Os01g0710700 – Phospholipase A1-II 5, Oryza sativa

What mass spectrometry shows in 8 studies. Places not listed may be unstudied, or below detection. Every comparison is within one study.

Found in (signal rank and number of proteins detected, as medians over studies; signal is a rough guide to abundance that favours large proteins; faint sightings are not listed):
shoot (Oryza sativa with Rhizoctonia solani) [#1300 of 4300 (1 study)]
shoot [#1300 of 4300 (1 study)]
leaf (Oryza sativa with Magnaporthe oryzae) [#1000 of 2300 (1 study)]
leaf [#1900 of 6200 (5 studies, 620 to 3200)]
seedling [#1800 of 4200 (1 study)]

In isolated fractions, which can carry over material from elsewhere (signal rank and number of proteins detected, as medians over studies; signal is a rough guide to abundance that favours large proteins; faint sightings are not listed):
leaf, plasma membrane [#170 of 2000 (1 study)]
shoot, extracellular vesicles [#740 of 3900 (1 study)]
shoot, extracellular vesicles (Oryza sativa with Rhizoctonia solani) [#820 of 3300 (1 study)]